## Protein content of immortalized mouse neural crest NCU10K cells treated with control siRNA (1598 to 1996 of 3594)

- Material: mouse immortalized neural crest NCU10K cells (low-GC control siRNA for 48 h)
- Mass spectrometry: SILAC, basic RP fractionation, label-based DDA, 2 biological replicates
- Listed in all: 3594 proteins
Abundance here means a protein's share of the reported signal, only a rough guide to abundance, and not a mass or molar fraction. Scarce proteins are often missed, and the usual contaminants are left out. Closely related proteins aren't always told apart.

- Wdr5 WD repeat-containing protein 5 | 47 ppm
- Pitpnb Phosphatidylinositol transfer protein beta isoform | 47 ppm
- Clptm1 Putative lipid scramblase CLPTM1 | 47 ppm
- Nfs1 Cysteine desulfurase | 46 ppm
- Lsm2 U6 snRNA-associated Sm-like protein LSm2 | 46 ppm
- Plrg1 Pleiotropic regulator 1 | 46 ppm
- Map2k3 Dual specificity mitogen-activated protein kinase kinase 3 | 46 ppm
- Hdac1 Histone deacetylase 1 | 46 ppm
- Pin4 Peptidyl-prolyl cis-trans isomerase NIMA-interacting 4 | 46 ppm
- Gorasp2 Golgi reassembly-stacking protein 2 | 46 ppm
- Rnpep Aminopeptidase B | 46 ppm
- Magoh/Magohb Protein mago nashi homolog | 46 ppm
- Lsm8 U6 snRNA-associated Sm-like protein LSm8 | 46 ppm
- Coq9 Ubiquinone biosynthesis protein COQ9, mitochondrial | 46 ppm
- Tmem165 Putative divalent cation/proton antiporter TMEM165 | 46 ppm
- Ndrg2 Protein NDRG2 | 46 ppm
- Pycr1 Pyrroline-5-carboxylate reductase 1, mitochondrial | 46 ppm
- Ergic1 Endoplasmic reticulum-Golgi intermediate compartment protein 1 | 46 ppm
- Lig1 DNA ligase 1 | 46 ppm
- Gmfb Glia maturation factor beta | 46 ppm
- Pnpla6 Patatin-like phospholipase domain-containing protein 6 | 45 ppm
- Arih1 E3 ubiquitin-protein ligase ARIH1 | 45 ppm
- Cotl1 Coactosin-like protein | 45 ppm
- Msh2 DNA mismatch repair protein Msh2 | 45 ppm
- Mcrip1 Mapk-regulated corepressor-interacting protein 1 | 45 ppm
- Nfic Nuclear factor 1 C-type | 45 ppm
- Sntb1 Beta-1-syntrophin | 45 ppm
- Lnpep Leucyl-cystinyl aminopeptidase | 45 ppm
- Bcl2l13 Bcl-2-like protein 13 | 45 ppm
- Selenof Selenoprotein F | 45 ppm
- Tbcd Tubulin-specific chaperone D | 45 ppm
- Snap47 Synaptosomal-associated protein 47 | 45 ppm
- Csk Tyrosine-protein kinase CSK | 45 ppm
- Msi2 RNA-binding protein Musashi homolog 2 | 45 ppm
- Cox6a1 Cytochrome c oxidase subunit 6A1, mitochondrial | 45 ppm
- Akap8 A-kinase anchor protein 8 | 45 ppm
- Tbca Tubulin-specific chaperone A | 45 ppm
- Zng1 Zinc-regulated GTPase metalloprotein activator 1 | 45 ppm
- Mtx1 Metaxin-1 | 45 ppm
- Ctdp1 RNA polymerase II subunit A C-terminal domain phosphatase | 45 ppm
- Emc7 Endoplasmic reticulum membrane protein complex subunit 7 | 44 ppm
- Grwd1 Glutamate-rich WD repeat-containing protein 1 | 44 ppm
- Arfgap1 ADP-ribosylation factor GTPase-activating protein 1 | 44 ppm
- Ttc1 Tetratricopeptide repeat protein 1 | 44 ppm
- Mpst 3-mercaptopyruvate sulfurtransferase | 44 ppm
- Bckdha 2-oxoisovalerate dehydrogenase subunit alpha, mitochondrial | 44 ppm
- Cmbl Carboxymethylenebutenolidase homolog | 44 ppm
- Nek9 Serine/threonine-protein kinase Nek9 | 44 ppm
- Rer1 Protein RER1 | 44 ppm
- Tor1aip1 Torsin-1A-interacting protein 1 | 44 ppm
- Lin7c Protein lin-7 homolog C | 44 ppm
- Ppil1 Peptidyl-prolyl cis-trans isomerase-like 1 | 44 ppm
- Srp68 Signal recognition particle subunit SRP68 | 44 ppm
- Raver1 Ribonucleoprotein PTB-binding 1 | 44 ppm
- Gmppb Mannose-1-phosphate guanylyltransferase catalytic subunit beta | 44 ppm
- Rhot1 Mitochondrial Rho GTPase 1 | 44 ppm
- Cul4a Cullin-4A | 44 ppm
- Setd7 Histone-lysine N-methyltransferase SETD7 | 44 ppm
- Ube4b Ubiquitin conjugation factor E4 B | 44 ppm
- Sh3glb1 Endophilin-B1 | 44 ppm
- Vps26b Vacuolar protein sorting-associated protein 26B | 44 ppm
- Bola1 BolA-like protein 1 | 44 ppm
- Lmf2 Lipase maturation factor 2 | 44 ppm
- Sgpl1 Sphingosine-1-phosphate lyase 1 | 43 ppm
- Fdxr NADPH:adrenodoxin oxidoreductase, mitochondrial | 43 ppm
- Cnn2 Calponin-2 | 43 ppm
- Nenf Neudesin | 43 ppm
- Hook3 Protein Hook homolog 3 | 43 ppm
- Slc12a7 Solute carrier family 12 member 7 | 43 ppm
- Fam3c Protein FAM3C | 43 ppm
- Mrfap1 MORF4 family-associated protein 1 | 43 ppm
- Commd3 COMM domain-containing protein 3 | 43 ppm
- Actr1b Beta-centractin | 43 ppm
- Rab34 Ras-related protein Rab-34 | 43 ppm
- G6pc3 Glucose-6-phosphatase 3 | 43 ppm
- Lamtor1 Ragulator complex protein LAMTOR1 | 42 ppm
- Aamp Angio-associated migratory cell protein | 42 ppm
- Gsk3b Glycogen synthase kinase-3 beta | 42 ppm
- Samhd1 Deoxynucleoside triphosphate triphosphohydrolase SAMHD1 | 42 ppm
- Arpin Arpin | 42 ppm
- Dctn3 Dynactin subunit 3 | 42 ppm
- Dnaja3 DnaJ homolog subfamily A member 3, mitochondrial | 42 ppm
- Ppp4r2 Serine/threonine-protein phosphatase 4 regulatory subunit 2 | 42 ppm
- Snx27 Sorting nexin-27 | 42 ppm
- H1-1 Histone H1.1 | 42 ppm
- Iap IgE-binding protein | 42 ppm
- Lrrc40 Leucine-rich repeat-containing protein 40 | 42 ppm
- Ubfd1 Ubiquitin domain-containing protein UBFD1 | 42 ppm
- Eif2b3 Translation initiation factor eIF2B subunit gamma | 42 ppm
- Cers2 Ceramide synthase 2 | 42 ppm
- Ppp6r3 Serine/threonine-protein phosphatase 6 regulatory subunit 3 | 42 ppm
- Polr1c DNA-directed RNA polymerases I and III subunit RPAC1 | 42 ppm
- Rad50 DNA repair protein RAD50 | 42 ppm
- Get4 Golgi to ER traffic protein 4 homolog | 41 ppm
- Poldip3 Polymerase delta-interacting protein 3 | 41 ppm
- Wdhd1 WD repeat and HMG-box DNA-binding protein 1 | 41 ppm
- Tbcb Tubulin-folding cofactor B | 41 ppm
- Cnpy4 Protein canopy homolog 4 | 41 ppm
- Hmgn5 High mobility group nucleosome-binding domain-containing protein 5 | 41 ppm
- Efhd2 EF-hand domain-containing protein D2 | 41 ppm
- Ube2o (E3-independent) E2 ubiquitin-conjugating enzyme UBE2O | 41 ppm
- Rab21 Ras-related protein Rab-21 | 41 ppm
- Mob4 MOB-like protein phocein | 41 ppm
- Gba1 Lysosomal acid glucosylceramidase | 41 ppm
- Rragc/Rragd Ras-related GTP-binding protein C | 41 ppm
- Tsg101 Tumor susceptibility gene 101 protein | 41 ppm
- Snf8 Vacuolar-sorting protein SNF8 | 41 ppm
- Ubtf Nucleolar transcription factor 1 | 41 ppm
- Mccc1 Methylcrotonoyl-CoA carboxylase subunit alpha, mitochondrial | 41 ppm
- Tollip Toll-interacting protein | 41 ppm
- Bles03 UPF0696 protein C11orf68 homolog | 41 ppm
- Dnm1 Dynamin-1 | 41 ppm
- Etfdh Electron transfer flavoprotein-ubiquinone oxidoreductase, mitochondrial | 41 ppm
- Ankfy1 Rabankyrin-5 | 41 ppm
- Sec61b Protein transport protein Sec61 subunit beta | 41 ppm
- Spag7 Sperm-associated antigen 7 | 41 ppm
- Txn2 Thioredoxin, mitochondrial | 41 ppm
- Psme1 Proteasome activator complex subunit 1 | 41 ppm
- Dnajb1 DnaJ homolog subfamily B member 1 | 41 ppm
- Sbds Ribosome maturation protein SBDS | 41 ppm
- Phldb1 Pleckstrin homology-like domain family B member 1 | 41 ppm
- Cpne2 Copine-2 | 41 ppm
- P3h4 Endoplasmic reticulum protein SC65 | 41 ppm
- Ykt6 Synaptobrevin homolog YKT6 | 40 ppm
- Sri Sorcin | 40 ppm
- Exosc7 Exosome complex exonuclease RRP42 | 40 ppm
- Zmpste24 CAAX prenyl protease 1 homolog | 40 ppm
- Crkl Crk-like protein | 40 ppm
- Lypla2 Acyl-protein thioesterase 2 | 40 ppm
- Lxn Latexin | 40 ppm
- Timm8b Mitochondrial import inner membrane translocase subunit Tim8 B | 40 ppm
- Ap2s1 AP-2 complex subunit sigma | 40 ppm
- Wdr18 WD repeat-containing protein 18 | 40 ppm
- Pcyox1l Prenylcysteine oxidase 1-like | 40 ppm
- Prrc2a Protein PRRC2A | 40 ppm
- Strn4 Striatin-4 | 40 ppm
- RO60 RNA-binding protein Ro60 | 40 ppm
- Znf638 Zinc finger protein 638 | 40 ppm
- Pcbp4 Poly(rC)-binding protein 4 | 40 ppm
- Ap3b1 AP-3 complex subunit beta-1 | 40 ppm
- Tubb1 Tubulin beta-1 chain | 40 ppm
- Prpf6 Pre-mRNA-processing factor 6 | 40 ppm
- Samm50 Sorting and assembly machinery component 50 homolog | 40 ppm
- Txlna Alpha-taxilin | 40 ppm
- Farp1 FERM, ARHGEF and pleckstrin domain-containing protein 1 | 40 ppm
- Crot Peroxisomal carnitine O-octanoyltransferase | 40 ppm
- Rpl29 Large ribosomal subunit protein eL29 | 40 ppm
- Ptbp2 Polypyrimidine tract-binding protein 2 | 40 ppm
- Smu1 WD40 repeat-containing protein SMU1 | 40 ppm
- Ubxn4 UBX domain-containing protein 4 | 39 ppm
- Fam98b Protein FAM98B | 39 ppm
- Tubg1/Tubg2 Tubulin gamma-1 chain | 39 ppm
- Mcts1/Mcts2 Malignant T-cell-amplified sequence 1 | 39 ppm
- Rps27 Small ribosomal subunit protein eS27 | 39 ppm
- Itga6 Integrin alpha-6 | 39 ppm
- Dap Death-associated protein 1 | 39 ppm
- Ddx18 ATP-dependent RNA helicase DDX18 | 39 ppm
- Creld2 Protein disulfide isomerase Creld2 | 39 ppm
- Git1 ARF GTPase-activating protein GIT1 | 39 ppm
- Sorbs1 Sorbin and SH3 domain-containing protein 1 | 39 ppm
- Naa50 N-alpha-acetyltransferase 50 | 39 ppm
- Zc3h18 Zinc finger CCCH domain-containing protein 18 | 39 ppm
- Spcs3 Signal peptidase complex subunit 3 | 39 ppm
- Prpf4 U4/U6 small nuclear ribonucleoprotein Prp4 | 39 ppm
- Ndufs6 NADH dehydrogenase [ubiquinone] iron-sulfur protein 6, mitochondrial | 39 ppm
- P2rx4 P2X purinoceptor 4 | 39 ppm
- Sdf2l1 Stromal cell-derived factor 2-like protein 1 | 39 ppm
- Cdkn2a Cyclin-dependent kinase inhibitor 2A | 39 ppm
- Ndufb11 NADH dehydrogenase [ubiquinone] 1 beta subcomplex subunit 11, mitochondrial | 39 ppm
- Sf3a2 Splicing factor 3A subunit 2 | 39 ppm
- Wdr36 WD repeat domain 36 | 39 ppm
- Dnajc2 DnaJ homolog subfamily C member 2 | 38 ppm
- Zc3h15 Zinc finger CCCH domain-containing protein 15 | 38 ppm
- Rbm4 RNA-binding protein 4 | 38 ppm
- Rpa3 Replication protein A 14 kDa subunit | 38 ppm
- Tomm34 Mitochondrial import receptor subunit TOM34 | 38 ppm
- Cpne1 Copine-1 | 38 ppm
- Cdc16 Cell division cycle protein 16 homolog | 38 ppm
- Mpp1 55 kDa erythrocyte membrane protein | 38 ppm
- Enoph1 Enolase-phosphatase E1 | 38 ppm
- Kpna3 Importin subunit alpha-4 | 38 ppm
- Denr Density-regulated protein | 38 ppm
- Mpi Mannose-6-phosphate isomerase | 38 ppm
- Usp10 Ubiquitin carboxyl-terminal hydrolase 10 | 38 ppm
- Tgm2 Protein-glutamine gamma-glutamyltransferase 2 | 38 ppm
- Tecr Very-long-chain enoyl-CoA reductase | 38 ppm
- Clip1 CAP-Gly domain-containing linker protein 1 | 38 ppm
- Srrm1 Serine/arginine repetitive matrix protein 1 | 37 ppm
- Ugt1a6 UDP-glucuronosyltransferase 1A6 | 37 ppm
- Ftsj3 pre-rRNA 2'-O-ribose RNA methyltransferase FTSJ3 | 37 ppm
- Smndc1 Survival of motor neuron-related-splicing factor 30 | 37 ppm
- Mtrex Exosome RNA helicase MTR4 | 37 ppm
- Klc2 Kinesin light chain 2 | 37 ppm
- Arhgef7 Rho guanine nucleotide exchange factor 7 | 37 ppm
- Vps52 Vacuolar protein sorting-associated protein 52 homolog | 37 ppm
- Skic3 Superkiller complex protein 3 | 37 ppm
- Mmp2 72 kDa type IV collagenase | 37 ppm
- Gbf1 Golgi-specific brefeldin A-resistance guanine nucleotide exchange factor 1 | 37 ppm
- Serhl Serine hydrolase-like protein | 37 ppm
- Afg3l2 Mitochondrial inner membrane m-AAA protease component AFG3L2 | 37 ppm
- Mbd3 Methyl-CpG-binding domain protein 3 | 37 ppm
- Ppme1 Protein phosphatase methylesterase 1 | 37 ppm
- Twf2 Twinfilin-2 | 37 ppm
- Pccb Propionyl-CoA carboxylase beta chain, mitochondrial | 36 ppm
- Rrs1 Ribosome biogenesis regulatory protein homolog | 36 ppm
- Ppm1a Protein phosphatase 1A | 36 ppm
- Gnai3 Guanine nucleotide-binding protein G(i) subunit alpha-3 | 36 ppm
- Mrpl13 Large ribosomal subunit protein uL13m | 36 ppm
- Ccs Copper chaperone for superoxide dismutase | 36 ppm
- Ttc39b Tetratricopeptide repeat protein 39B | 36 ppm
- Pde2a cGMP-dependent 3',5'-cyclic phosphodiesterase | 36 ppm
- Nptn Neuroplastin | 36 ppm
- Golga2 Golgin subfamily A member 2 | 36 ppm
- Agps Alkyldihydroxyacetonephosphate synthase, peroxisomal | 36 ppm
- Ndrg3 Protein NDRG3 | 36 ppm
- Polr2h DNA-directed RNA polymerases I, II, and III subunit RPABC3 | 36 ppm
- Slk STE20-like serine/threonine-protein kinase | 36 ppm
- Atp5mg ATP synthase F(0) complex subunit g, mitochondrial | 36 ppm
- Wdr43 WD repeat-containing protein 43 | 36 ppm
- Cpox Oxygen-dependent coproporphyrinogen-III oxidase, mitochondrial | 36 ppm
- Loxl3 Lysyl oxidase homolog 3 | 36 ppm
- Gemin5 Gem-associated protein 5 | 36 ppm
- Cep170 Centrosomal protein of 170 kDa | 36 ppm
- Mia3 Transport and Golgi organization protein 1 homolog | 36 ppm
- Pus1 Pseudouridylate synthase 1 homolog | 36 ppm
- Rbfox2 RNA binding protein fox-1 homolog 2 | 36 ppm
- Gatad2a Transcriptional repressor p66 alpha | 36 ppm
- Sptlc2 Serine palmitoyltransferase 2 | 36 ppm
- Snx9 Sorting nexin-9 | 35 ppm
- Hacd3 Very-long-chain (3R)-3-hydroxyacyl-CoA dehydratase 3 | 35 ppm
- Dctn4 Dynactin subunit 4 | 35 ppm
- Zpr1 Zinc finger protein ZPR1 | 35 ppm
- Rpl22l1 Ribosomal protein eL22-like 1 | 35 ppm
- Prmt3 Protein arginine N-methyltransferase 3 | 35 ppm
- Nipsnap2 Protein NipSnap homolog 2 | 35 ppm
- Eps15l1 Epidermal growth factor receptor substrate 15-like 1 | 35 ppm
- Ppp1r2 Protein phosphatase inhibitor 2 | 35 ppm
- Hnrnph3 Heterogeneous nuclear ribonucleoprotein H3 | 35 ppm
- Nfu1 NFU1 iron-sulfur cluster scaffold homolog, mitochondrial | 35 ppm
- Elmo2 Engulfment and cell motility protein 2 | 35 ppm
- Pelp1 Proline-, glutamic acid- and leucine-rich protein 1 | 35 ppm
- Rfc4 Replication factor C subunit 4 | 35 ppm
- Msh6 DNA mismatch repair protein Msh6 | 35 ppm
- Pde1b Dual specificity calcium/calmodulin-dependent 3',5'-cyclic nucleotide phosphodiesterase 1B | 35 ppm
- Emc3 ER membrane protein complex subunit 3 | 35 ppm
- Impdh1 Inosine-5'-monophosphate dehydrogenase 1 | 35 ppm
- Sltm SAFB-like transcription modulator | 35 ppm
- Spcs2 Signal peptidase complex subunit 2 | 35 ppm
- Usp4 Ubiquitin carboxyl-terminal hydrolase 4 | 34 ppm
- Blvra Biliverdin reductase A | 34 ppm
- Gak Cyclin-G-associated kinase | 34 ppm
- Sptlc1 Serine palmitoyltransferase 1 | 34 ppm
- Fip1l1 Pre-mRNA 3'-end-processing factor FIP1 | 34 ppm
- Tsc22d1/Tsc22d2 TSC22 domain family protein 1 | 34 ppm
- Pcm1 Pericentriolar material 1 protein | 34 ppm
- Paip1 Polyadenylate-binding protein-interacting protein 1 | 34 ppm
- Fhl1 Four and a half LIM domains protein 1 | 34 ppm
- Zfr Zinc finger RNA-binding protein | 34 ppm
- Gnl3 Guanine nucleotide-binding protein-like 3 | 34 ppm
- Ptgr3 Prostaglandin reductase-3 | 34 ppm
- Tbcc Tubulin-specific chaperone C | 34 ppm
- Slc7a5 Large neutral amino acids transporter small subunit 1 | 34 ppm
- Atxn2 Ataxin-2 | 34 ppm
- Ftl1 Ferritin light chain 1 | 34 ppm
- Eif2b1 Translation initiation factor eIF2B subunit alpha | 34 ppm
- Eps15 Epidermal growth factor receptor substrate 15 | 34 ppm
- Fads1 Acyl-CoA (8-3)-desaturase | 34 ppm
- Wdr6 tRNA (34-2'-O)-methyltransferase regulator WDR6 | 34 ppm
- Ndufb7 NADH dehydrogenase [ubiquinone] 1 beta subcomplex subunit 7 | 34 ppm
- Pqbp1 Polyglutamine-binding protein 1 | 34 ppm
- Ndufa2 NADH dehydrogenase [ubiquinone] 1 alpha subcomplex subunit 2 | 34 ppm
- Golph3 Golgi phosphoprotein 3 | 34 ppm
- Septin10 Septin-10 | 33 ppm
- Ap1s1 AP-1 complex subunit sigma-1A | 33 ppm
- Ppp4r3a Serine/threonine-protein phosphatase 4 regulatory subunit 3A | 33 ppm
- Cdc42bpb Serine/threonine-protein kinase MRCK beta | 33 ppm
- Pdhx Pyruvate dehydrogenase protein X component, mitochondrial | 33 ppm
- Eif2b4 Translation initiation factor eIF2B subunit delta | 33 ppm
- Stub1 E3 ubiquitin-protein ligase CHIP | 33 ppm
- Abcf3 ATP-binding cassette sub-family F member 3 | 33 ppm
- Arhgef2 Rho guanine nucleotide exchange factor 2 | 33 ppm
- Ehd4 EH domain-containing protein 4 | 33 ppm
- Aldh16a1 Aldehyde dehydrogenase family 16 member A1 | 33 ppm
- Slc25a24 Mitochondrial adenyl nucleotide antiporter SLC25A24 | 33 ppm
- Tmem263 Transmembrane protein 263 | 33 ppm
- Chmp5 Charged multivesicular body protein 5 | 33 ppm
- Dcaf8 DDB1- and CUL4-associated factor 8 | 33 ppm
- Tiprl TIP41-like protein | 33 ppm
- Nup107 Nuclear pore complex protein Nup107 | 33 ppm
- Pef1 Peflin | 33 ppm
- Dap3 Small ribosomal subunit protein mS29 | 33 ppm
- Phyhipl Phytanoyl-CoA hydroxylase-interacting protein-like | 33 ppm
- Prkaa1 5'-AMP-activated protein kinase catalytic subunit alpha-1 | 33 ppm
- Map1s Microtubule-associated protein 1S | 33 ppm
- Taf15 TAF15 RNA polymerase II, TATA box binding protein (TBP)-associated factor | 32 ppm
- Cd9 CD9 antigen | 32 ppm
- Thumpd1 THUMP domain-containing protein 1 | 32 ppm
- Mecr Enoyl-[acyl-carrier-protein] reductase, mitochondrial | 32 ppm
- Pcnp PEST proteolytic signal-containing nuclear protein | 32 ppm
- Arfgap2 ADP-ribosylation factor GTPase-activating protein 2 | 32 ppm
- Vps36 Vacuolar protein-sorting-associated protein 36 | 32 ppm
- Ncbp2 Nuclear cap-binding protein subunit 2 | 32 ppm
- Spats2 Spermatogenesis-associated serine-rich protein 2 | 32 ppm
- Nup160 Nuclear pore complex protein Nup160 | 32 ppm
- Dlg3 Disks large homolog 3 | 32 ppm
- Hs1bp3 HCLS1-binding protein 3 | 32 ppm
- Setd3 Actin-histidine N-methyltransferase | 32 ppm
- Exosc4 Exosome complex component RRP41 | 32 ppm
- Lsm12 Protein LSM12 | 32 ppm
- Armc6 Armadillo repeat-containing protein 6 | 32 ppm
- Slc25a20 Mitochondrial carnitine/acylcarnitine carrier protein | 32 ppm
- D2hgdh D-2-hydroxyglutarate dehydrogenase, mitochondrial | 32 ppm
- Dlg1 Disks large homolog 1 | 32 ppm
- Agrn Agrin | 32 ppm
- Rai14 Ankycorbin | 31 ppm
- Dhrs7 Dehydrogenase/reductase SDR family member 7 | 31 ppm
- Guk1 Guanylate kinase | 31 ppm
- Nucb2 Nucleobindin-2 | 31 ppm
- Carm1 Histone-arginine methyltransferase CARM1 | 31 ppm
- Prrc1 Protein PRRC1 | 31 ppm
- Hdhd2 Haloacid dehalogenase-like hydrolase domain-containing protein 2 | 31 ppm
- Dnaaf5 Dynein axonemal assembly factor 5 | 31 ppm
- Kif2a Kinesin-like protein KIF2A | 31 ppm
- Carhsp1 Calcium-regulated heat stable protein 1 | 31 ppm
- Akr1b10 aldose reductase | 31 ppm
- Palld Palladin | 31 ppm
- Mrpl49 Large ribosomal subunit protein mL49 | 31 ppm
- Inpp1 Inositol polyphosphate 1-phosphatase | 31 ppm
- Fmod Fibromodulin | 31 ppm
- Apoo MICOS complex subunit Mic26 | 31 ppm
- Gale UDP-glucose 4-epimerase | 31 ppm
- Atg3 Ubiquitin-like-conjugating enzyme ATG3 | 31 ppm
- Adrm1 Proteasomal ubiquitin receptor ADRM1 | 30 ppm
- Kif11 Kinesin-like protein KIF11 | 30 ppm
- Hbs1l HBS1-like protein | 30 ppm
- Lactb2 Endoribonuclease LACTB2 | 30 ppm
- Nckap1 Nck-associated protein 1 | 30 ppm
- Snx12 Sorting nexin-12 | 30 ppm
- Trip11 Thyroid hormone receptor interactor 11 | 30 ppm
- Snx5 Sorting nexin-5 | 30 ppm
- Fam98a Protein FAM98A | 30 ppm
- Arpc5l Actin-related protein 2/3 complex subunit 5-like protein | 30 ppm
- Ythdf3 YTH domain-containing family protein 3 | 30 ppm
- Hmbs Porphobilinogen deaminase | 30 ppm
- Psme3ip1 PSME3-interacting protein | 30 ppm
- Prrc2b Protein PRRC2B | 30 ppm
- Echdc1 Ethylmalonyl-CoA decarboxylase | 30 ppm
- Arhgap17 Rho GTPase-activating protein 17 | 30 ppm
- Nvl Nuclear valosin-containing protein-like | 30 ppm
- Wipi2 WD repeat domain phosphoinositide-interacting protein 2 | 30 ppm
- Rab3gap1 Rab3 GTPase-activating protein catalytic subunit | 30 ppm
- Pcyt1a/Pcyt1b Choline-phosphate cytidylyltransferase A | 30 ppm
- Nqo1 NAD(P)H dehydrogenase [quinone] 1 | 30 ppm
- Lamtor5 Ragulator complex protein LAMTOR5 | 30 ppm
- Col9a3 Collagen, type IX, alpha 3 | 30 ppm
- Mtch1 Mitochondrial carrier homolog 1 | 30 ppm
- Gclm Glutamate--cysteine ligase regulatory subunit | 30 ppm
- Bicd2 Protein bicaudal D homolog 2 | 30 ppm
- Smarcb1 SWI/SNF-related matrix-associated actin-dependent regulator of chromatin subfamily B member 1 | 30 ppm
- Ndufs4 NADH dehydrogenase [ubiquinone] iron-sulfur protein 4, mitochondrial | 30 ppm
- Tra2a Transformer-2 protein homolog alpha | 30 ppm
- Tbrg4 FAST kinase domain-containing protein 4 | 30 ppm
- Fkbp11 Peptidyl-prolyl cis-trans isomerase FKBP11 | 30 ppm
- Pcolce2 Procollagen C-endopeptidase enhancer 2 | 30 ppm
- Fhod1 FH1/FH2 domain-containing protein 1 | 29 ppm
- Sco2 Protein SCO2 homolog, mitochondrial | 29 ppm
- Cdk2 Cyclin-dependent kinase 2 | 29 ppm
- Hp1bp3 Heterochromatin protein 1-binding protein 3 | 29 ppm
- Srsf10 Serine/arginine-rich splicing factor 10 | 29 ppm
- Hmgb3 High mobility group protein B3 | 29 ppm
- Strn Striatin | 29 ppm
- C2cd2l Phospholipid transfer protein C2CD2L | 29 ppm
- Tmed5 Transmembrane emp24 domain-containing protein 5 | 29 ppm
- Flot1 Flotillin-1 | 29 ppm
- Ikbkg NF-kappa-B essential modulator | 29 ppm
- Rab9a Ras-related protein Rab-9A | 29 ppm
- Usp39 Ubiquitin carboxyl-terminal hydrolase 39 | 29 ppm
- Arhgef1 Rho guanine nucleotide exchange factor 1 | 29 ppm
- Tacc2 Transforming acidic coiled-coil-containing protein 2 | 29 ppm
- Cd2bp2 CD2 antigen cytoplasmic tail-binding protein 2 | 29 ppm
- Hexb Beta-hexosaminidase subunit beta | 29 ppm
- Babam2 BRISC and BRCA1-A complex member 2 | 29 ppm
- Irf2bpl Probable E3 ubiquitin-protein ligase IRF2BPL | 29 ppm
- Clpx ATP-dependent clpX-like chaperone, mitochondrial | 29 ppm
- Cltb Clathrin light chain B | 29 ppm
- Washc5 WASH complex subunit 5 | 29 ppm
- Ppp1r11 E3 ubiquitin-protein ligase PPP1R11 | 29 ppm
- Dnajc8 DnaJ homolog subfamily C member 8 | 29 ppm
- Csnk1d Casein kinase I isoform delta | 29 ppm
- Supv3l1 ATP-dependent RNA helicase SUPV3L1, mitochondrial | 29 ppm
- Nup54 Nuclear pore complex protein Nup54 | 29 ppm
- Ccdc124 Coiled-coil domain-containing protein 124 | 29 ppm
- Rdh11 Retinol dehydrogenase 11 | 29 ppm
- Mrps23 Small ribosomal subunit protein mS23 | 28 ppm
- Pak1 Serine/threonine-protein kinase PAK 1 | 28 ppm
- Acadsb Short/branched chain specific acyl-CoA dehydrogenase, mitochondrial | 28 ppm
- Nudt2 Bis(5'-nucleosyl)-tetraphosphatase [asymmetrical] | 28 ppm
- Lss Lanosterol synthase | 28 ppm
- Dr1 Protein Dr1 | 28 ppm